Equus caballus MLYCD, Uncharacterized protein [ENSECAP00000020246]

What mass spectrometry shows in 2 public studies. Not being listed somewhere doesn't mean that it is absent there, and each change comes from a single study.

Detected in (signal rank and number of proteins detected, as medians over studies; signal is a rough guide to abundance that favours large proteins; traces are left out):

  right ventricle  #1200 of 4600 (1 study)
  left ventricle  #1500 of 3600 (2 studies, 1200 to 1800)
  left atrium  #1600 of 3800 (2 studies, 1200 to 2000)
  right atrium  #1700 of 3900 (2 studies, 1300 to 2000)